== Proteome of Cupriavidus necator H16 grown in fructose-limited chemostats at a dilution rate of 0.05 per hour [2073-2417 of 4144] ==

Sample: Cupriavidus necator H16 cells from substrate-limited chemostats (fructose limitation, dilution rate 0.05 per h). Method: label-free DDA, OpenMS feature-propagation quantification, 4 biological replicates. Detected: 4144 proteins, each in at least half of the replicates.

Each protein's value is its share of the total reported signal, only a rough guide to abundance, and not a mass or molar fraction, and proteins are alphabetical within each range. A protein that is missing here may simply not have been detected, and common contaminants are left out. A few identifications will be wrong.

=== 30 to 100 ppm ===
gene,description
acrB8,Cation/multidrug efflux pump
alc,Probable allantoicase
bioC,Malonyl-[acyl-carrier protein] O-methyltransferase
bioF,8-amino-7-oxononanoate synthase
btuF,Cobalamin-binding protein
cB,DNA 3'-5' helicase
cbbGP,"Glyceraldehyde-3-phosphate dehydrogenase, plasmid"
ccoP,Cbb3-type cytochrome c oxidase subunit
cJ,Single-stranded-DNA-specific exonuclease RecJ
coxL6,"Aerobic-type carbon monoxide dehydrogenase homolog, large subunit"
cpaC2,"Flp pilus assembly protein, secretin"
czrR,Response regulator
dapF,Diaminopimelate epimerase
dnaE1,DNA polymerase III subunit alpha
egtD,L-histidine N(Alpha)-methyltransferase
fadD2,Long-chain-fatty-acid--CoA ligase
fdhE,Protein FdhE homolog
fdoI,Formate dehydrogenase gamma subunit
fdwB,NADH-quinone oxidoreductase subunit F
flgA,Flagellar basal body P ring formation protein
folB,dihydroneopterin aldolase
folE,GTP cyclohydrolase I
ftsI1,"Peptidoglycan D,D-transpeptidase FtsI"
gcvA,Transcriptional regulator GcvA
gltR2,Response regulator of C4-dicarboxylate transportsystem
gstA,Glutathione S-transferase
H16_A0037,Taurine dioxygenase
H16_A0042,Glutathionylspermidine synthase
H16_A0061,TetR/AcrR family transcriptional regulator
H16_A0063,Aromatic ring-hydroxylating dioxygenase subunit alpha
H16_A0069,Asp/Glu/hydantoin racemase
H16_A0076,"Transcriptional regulator, MarR-family"
H16_A0133,ABC transporter ATP-binding protein
H16_A0196,"Transcriptional regulator, Fur-family"
H16_A0209,Haloacid dehalogenase-like hydrolase
H16_A0261,Uncharacterized protein
H16_A0285,Long-chain acyl-CoA synthetase (AMP-forming)
H16_A0319,Hypothetical membrane associated protein
H16_A0357,ABC transporter ATP-binding protein
H16_A0398,Uncharacterized conserved protein
H16_A0399,Histidine phosphatase family protein
H16_A0423,HlyD family efflux transporter periplasmic adaptor subunit
H16_A0451,Putative regulatory protein FmdB zinc ribbon domain-containing protein
H16_A0465,Acyl-CoA hydrolase
H16_A0622,Probable extra-cytoplasmic solute receptor
H16_A0731,TPM domain-containing protein
H16_A0901,Glycosyltransferase
H16_A0925,"2,5-dihydroxypyridine 5,6-dioxygenase"
H16_A0929,MarR family transcriptional regulator
H16_A1001,DUF4136 domain-containing protein
H16_A1023,Hemoglobin-like protein
H16_A1113,Benzoylformate decarboxylase
H16_A1130,Lipoprotein
H16_A1138,Thioredoxin
H16_A1155,Protein-tyrosine-phosphatase
H16_A1240,ABC transporter substrate-binding protein
H16_A1254,Probable extra-cytoplasmic solute receptor
H16_A1272,DUF3300 domain-containing protein
H16_A1297,Acetyl-CoA acetyltransferase
H16_A1319,NAD(P)/FAD-dependent oxidoreductase
H16_A1323,Lipase helper protein
H16_A1497,Probable extra-cytoplasmic solute receptor
H16_A1585,CMD domain protein
H16_A1589,PLP-dependent aminotransferase family protein
H16_A1600,Uncharacterized conserved protein
H16_A1601,Haloacid dehalogenase-like hydrolase
H16_A1650,RNA-binding protein
H16_A1667,Alkene reductase
H16_A1717,Probable extra-cytoplasmic solute receptor
H16_A1738,LysR family transcriptional regulator
H16_A2191,Uncharacterized protein
H16_A2219,LysR family transcriptional regulator
H16_A2255,ABC transporter ATP-binding protein
H16_A2309,Pseudouridine synthase
H16_A2340,Polysaccharide deacetylase
H16_A2374,"Metallopeptidase, M23B subfamily"
H16_A2465,Methyltransferase
H16_A2517,Hypothetical membrane associated protein
H16_A2579,Uncharacterized protein
H16_A2596,Acyl-CoA dehydrogenase
H16_A2609,Hypothetical membrane associated protein
H16_A2613,Methyltransferase
H16_A2628,FAD assembly factor SdhE
H16_A2633,GntR family transcriptional regulator
H16_A2677,Uncharacterized protein
H16_A2764,Class II aldolase/adducin family protein
H16_A2794,Acyl-CoA synthetase (AMP-forming)/AMP-acid ligase II
H16_A2915,Putative pre-16S rRNA nuclease
H16_A2940,4Fe-4S dicluster domain-containing protein
H16_A3050,"Putative glyoxalase (Bleomycin resistance protein), dioxygenase superfamily"
H16_A3072,GntR family transcriptional regulator
H16_A3075,D-Hydantoinase
H16_A3092,LysR family transcriptional regulator
H16_A3145,"Conserved protein/domain typically associated with flavoprotein oxygenases, DIM6/NTAB family"
H16_A3163,RNB domain-containing ribonuclease
H16_A3168,UDP-N-acetylmuramate--alanine ligase
H16_A3261,8-oxo-dGTP diphosphatase
H16_A3327,"ABC-type transporter, ATPase component"
H16_A3380,Amidohydrolase
H16_A3386,Amidase
H16_A3432,Transposase
H16_A3529,Acetyltransferase
H16_A3550,GFA family protein
H16_A3682,Putative methyltransferase
H16_B0010,DUF1839 family protein
H16_B0088,Probable extra-cytoplasmic solute receptor
H16_B0167,IclR family transcriptional regulator
H16_B0205,LysR family transcriptional regulator
H16_B0215,Probable extra-cytoplasmic solute receptor
H16_B0313,Acetolactate synthase large subunit (TPP dependent)
H16_B0432,Cytosine deaminase or related metal-dependent hydrolase
H16_B0485,Acyl-CoA dehydrogenase
H16_B0517,Zn-dependent alcohol dehydrogenase
H16_B0530,"Transcriptional regulator, LysR-family"
H16_B0701,UPF0229 protein H16_B0701
H16_B0714,4-Coumarate-CoA ligase
H16_B0807,ABC transporter ATP-binding protein
H16_B0849,Acyl-CoA dehydrogenase
H16_B0856,Uncharacterized protein
H16_B0885,DUF1801 domain-containing protein
H16_B0886,DUF1801 domain-containing protein
H16_B0930,DUF2880 domain-containing protein
H16_B0963,ABC transporter substrate-binding protein
H16_B0964,Cyclase family protein
H16_B0985,Uncharacterized protein
H16_B1008,Alkylphosphonate uptake
H16_B1009,Bifunctional cytochrome P450/NADPH--P450 reductase
H16_B1018,Uncharacterized protein
H16_B1086,Response regulator transcription factor
H16_B1094,Proline hydroxylase
H16_B1110,Superoxide dismutase [Cu-Zn]
H16_B1131,Transcriptional regulator
H16_B1147,cNMP regulatory protein
H16_B1154,Uncharacterized protein
H16_B1174,2-keto-4-pentenoate hydratase
H16_B1186,Alanine transaminase
H16_B1231,Uncharacterized protein
H16_B1237,CREA signal peptide protein
H16_B1263,Hypothetical membrane protein
H16_B1278,N-acetyltransferase
H16_B1342,Helix-turn-helix transcriptional regulator
H16_B1407,GNAT family N-acetyltransferase
H16_B1446,LysR family transcriptional regulator
H16_B1457,Glyoxalase/bleomycin resistance/dioxygenase family protein
H16_B1476,AraC family transcriptional regulator
H16_B1492,Transcription factor zinc-finger domain-containing protein
H16_B1495,beta-lactamase
H16_B1579,AsnC family transcriptional regulator
H16_B1627,GNAT family N-acetyltransferase
H16_B1651,3-keto-5-aminohexanoate cleavage protein
H16_B1736,AMP-dependent synthetase
H16_B1796,NADPH:quinone reductase Zn-dependent oxidoreductase
H16_B1801,Organic hydroperoxide resistance protein
H16_B1806,LacI family DNA-binding transcriptional regulator
H16_B1854,Alpha/beta fold hydrolase
H16_B1914,Benzoyl-CoA-dihydrodiol lyase
H16_B1929,Cold shock-like protein CspA
H16_B1933,HAMP domain-containing protein
H16_B1946,DeoR/GlpR transcriptional regulator
H16_B1980,Indolepyruvate ferredoxin oxidoreductase
H16_B1998,"Transcriptional regulator, XRE-family"
H16_B2039,ABC transporter ATP-binding protein
H16_B2053,Conserved hypothetical membrane protein
H16_B2107,RHS family protein
H16_B2110,Flavoprotein WrbA
H16_B2154,"Transcriptional regulator, TetR/AcrR-family"
H16_B2179,Tetratricopeptide repeat protein 38
H16_B2190,"Transcriptional regulator, XRE-family"
H16_B2216,Methyltransferase
H16_B2238,Universal stress protein
H16_B2256,H-NS histone family protein
H16_B2326,Phasin family protein
H16_B2391,AAA+ ATPase domain-containing protein
H16_B2435,"Response regulator, NarL-family"
H16_B2467,Transcriptional regulator
H16_B2477,Probable extra-cytoplasmic solute receptor
H16_B2533,Probable extra-cytoplasmic solute receptor
H16_B2545,IclR family transcriptional regulator
H16_B2561,2-hydroxyacid dehydrogenase
hpnJ,Hopanoid biosynthesis associated radical SAM protein HpnJ
hrcA,Heat-inducible transcription repressor HrcA
hscB,Co-chaperone protein HscB homolog
hslV,ATP-dependent protease subunit HslV
hutC,Histidine utilization repressor
hutG2,N-formylglutamate amidohydrolase
hutI,Imidazolonepropionase
hutU2,Urocanate hydratase
hypB3,Hydrogenase maturation factor HypB
kfrA1,DNA-binding protein
livM2,ABC transporter ATP-binding protein
lpxK,Tetraacyldisaccharide 4'-kinase
maf,dTTP/UTP pyrophosphatase
metW,Methionine biosynthesis protein MetW
mnmC,tRNA 5-methylaminomethyl-2-thiouridine biosynthesis bifunctional protein MnmC
moaA,"GTP 3',8-cyclase"
nadD,Probable nicotinate-nucleotide adenylyltransferase
nagE,"Protein-N(Pi)-phosphohistidine-sugar phosphotransferase II ABC, N-acetylglucosamine-specific"
nagM4,Putative NagM-like protein
napD,Chaperone NapD
ndh,NAD(P)/FAD-dependent oxidoreductase
nrdD,Anaerobic class III ribonucleotide reductase
pA2,Replication initiation protein RepA
paaK2,"Phenylacetic acid degradation protein K,phenylacetaldehyde dehydrogenase"
pcaH2,"Protocatechuate 3,4-dioxygenase beta subunit"
pct,Acetate CoA-transferase YdiF
phaB2,Acetoacetyl-CoA reductase
PHG164,Serine protease
PHG171,Type II toxin-antitoxin system ParD family antitoxin
PHG172,Type II toxin-antitoxin system RelE/ParE family toxin
PHG228,Universal stress protein
PHG358,Bacterial virulence protein VirB8 domain-containing protein
PHG367,Uncharacterized protein
phnF,Phosphonate metabolism transcriptional regulator PhnF
phuW,Uncharacterized iron-regulated protein
pilF,Type IV pilus biogenesis protein PilF
pilG,Response regulator
pilO2,Pilus assembly protein PilO
plcN4,phospholipase C
ppiC2,peptidylprolyl isomerase
ppnP,Pyrimidine/purine nucleoside phosphorylase
pqqC1,Pyrroloquinoline-quinone synthase
qcrB,Cytochrome b
rdgB,dITP/XTP pyrophosphatase
ruvA,Holliday junction branch migration complex subunit RuvA
spoVR,SpoVR family protein
stbD,Antitoxin
tnpC,IS66-like element IS883 family transposase
trbD,Putative TrbD-like protein
truA2,Pseudouridine synthase
truB,tRNA pseudouridine synthase B
ubiH,2-Polyprenyl-6-methoxyphenol hydroxylase or related FAD-dependent oxidoreductase
ugpQ,Glycerophosphodiester phosphodiesterase
uvrD3,ATP-dependent DNA helicase Rep
xdhA1,Xanthine dehydrogenase small subunit

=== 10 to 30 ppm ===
gene,name
abmD,Acyl-CoA dehydrogenase
accC3,Biotin carboxylase
apbA3,2-dehydropantoate 2-reductase
bla2,Beta-lactamase class C
cbiX,Cobalamin biosynthesis CbiX protein
cbxXP,"Protein CbxX, plasmid"
dus1,tRNA-dihydrouridine synthase B
fliN,Flagellar motor switch protein FliN
groELb,60 kDa chaperonin
H16_A0071,"Transcriptional regulator, GntR-family"
H16_A0089,MerR family transcriptional regulator
H16_A0140,Predicted esterase of the alpha-beta hydrolase superfamily
H16_A0166,Medium/long-chain acyl-CoA thioesterase YigI
H16_A0177,Carboxyltransferase
H16_A0205,LysR family transcriptional regulator
H16_A0213,Glyoxalase
H16_A0232,Aldehyde dehydrogenase
H16_A0378,GTPase
H16_A0412,Lipoprotein
H16_A0454,Hypothetical membrane associated protein
H16_A0470,LysR family transcriptional regulator
H16_A0529,Uncharacterized protein
H16_A0655,Hypothetical membrane associated protein
H16_A0681,Membrane integrity-associated transporter subunit PqiC
H16_A0951,Serine/threonine protein kinase
H16_A0974,DUF1415 domain-containing protein
H16_A0986,DUF192 domain-containing protein
H16_A1172,Hypothetical membrane associated protein
H16_A1200,PHP domain-containing protein
H16_A1301,ABC transporter permease
H16_A1321,Flagellar brake protein
H16_A1391,Iron-sulfur cluster-binding protein
H16_A1412,Benzoate-CoA ligase family protein
H16_A1422,Alpha/beta fold hydrolase
H16_A1470,ABC transporter ATP-binding protein
H16_A1510,"Predicted transcription regulator, contains HTH domain (MarR family)"
H16_A1535,Glutathione S-transferase
H16_A1583,Cupin domain-containing protein
H16_A1704,LysR family transcriptional regulator
H16_A1766,LysR family transcriptional regulator
H16_A1771,Putative transcriptional regulator
H16_A1799,Putative NAD(P)H nitroreductase YDGI
H16_A1825,LRAT domain-containing protein
H16_A1860,Glycosyltransferase group 1
H16_A1889,Crotonase/enoyl-CoA hydratase family protein
H16_A1984,Uncharacterized protein
H16_A2034,Predicted oligoketide cyclase/lipid transport protein
H16_A2116,Type-4 uracil-DNA glycosylase
H16_A2177,Arsenate reductase ArsC
H16_A2271,Uncharacterized protein
H16_A2298,DHA2 family efflux MFS transporter permease subunit
H16_A2331,HAD-IIB family hydrolase
H16_A2594,IclR family transcriptional regulator
H16_A2696,Uncharacterized protein
H16_A2955,Gramicidin S biosynthesis grsT protein
H16_A3071,GNAT family N-acetyltransferase
H16_A3177,Outer membrane lipoprotein
H16_A3209,Uncharacterized protein
H16_A3248,Hypothetical periplasmic protein
H16_A3284,Porin
H16_A3286,MarR family transcriptional regulator
H16_A3323,CYTH domain-containing protein
H16_A3661,ABC transporter ATP-binding protein
H16_B0129,Probable extra-cytoplasmic solute receptor
H16_B0139,Conserved hypothetical transmembrane protein
H16_B0141,Luciferase-like monooxygenase
H16_B0275,PLP-dependent aminotransferase family protein
H16_B0526,Bleomycin resistance protein
H16_B0606,Probable extra-cytoplasmic solute receptor
H16_B0722,Acyl-CoA dehydrogenase
H16_B0741,MarR family transcriptional regulator
H16_B0785,"Outer membrane receptor, TonB-dependent"
H16_B0787,Efflux transporter outer membrane subunit
H16_B0872,LysR family transcriptional regulator
H16_B0924,Probable extra-cytoplasmic solute receptor
H16_B1078,Probable extra-cytoplasmic solute receptor
H16_B1239,Long-chain-fatty-acid--CoA ligase
H16_B1262,DUF2384 domain-containing protein
H16_B1264,Acyl-CoA synthetase (AMP-forming)/AMP-acid ligase II
H16_B1432,Universal stress protein
H16_B1489,"Outer membrane receptor, TonB dependent"
H16_B1634,"ABC-type transporter, periplasmic component: PAAT family"
H16_B1822,Probable extra-cytoplasmic solute receptor
H16_B1851,Choline dehydrogenase
H16_B2070,Rubredoxin
H16_B2082,MarR family transcriptional regulator
H16_B2155,Probable extra-cytoplasmic solute receptor
H16_B2209,Chaperone protein
H16_B2385,RES domain-containing protein
H16_B2437,LysR family transcriptional regulator
H16_B2455,Ureidoglycolate hydrolase
H16_B2484,GntR family transcriptional regulator
hpaI1,"2,4-dihydroxyhept-2-ene-1,7-dioic acid aldolase"
htpX1,Zn-dependent protease with chaperone function
iucA,Putative iron transport protein
kynA,"Tryptophan 2,3-dioxygenase"
lasT,tRNA (cytidine/uridine-2'-O-)-methyltransferase TrmJ
mnmA,tRNA-specific 2-thiouridylase MnmA
nagM3,Putative NagM-like protein
paaE2,Phenylacetate-CoA oxygenase/reductase subunit PaaK
pabB,Aminodeoxychorismate synthase component I
pcaH1,"Protocatechuate 3,4-dioxygenase beta chain"
pcm2,Protein-L-isoaspartate O-methyltransferase 2
pcp,Pyrrolidone-carboxylate peptidase
PHG111,GNAT family N-acetyltransferase
phoU,Phosphate-specific transport system accessory protein PhoU
pilO,Pilus assembly protein PilO
pilP2,Pilus assembly protein PilP
rfaG1c,Glycosyltransferase family 1 protein
rnhB,Ribonuclease HII
rsgA,Small ribosomal subunit biogenesis GTPase RsgA